Staphylococcus aureus SAOUHSC_02097, YihY/virulence factor BrkB family protein [Q2FX10]

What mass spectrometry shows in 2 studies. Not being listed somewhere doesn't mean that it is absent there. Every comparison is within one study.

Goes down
- Staphylococcus aureus USA300 JE2 strains grown in Mueller-Hinton broth | monensin-resistant mutant 1 vs susceptible parent strain | 1.5× (n=2)
- Staphylococcus aureus USA300 JE2 strains grown in Mueller-Hinton broth | monensin-resistant mutant 2 vs susceptible parent strain | 4.7× (n=2)
- Staphylococcus aureus USA300 JE2 strains grown in Mueller-Hinton broth | monensin-resistant mutant 4 vs susceptible parent strain | 4.8× (n=2)
- Staphylococcus aureus NCTC 8325 cultures in stationary growth phase | 3.13 µM I16 vs DMSO, stationary phase | 2.2× (n=3)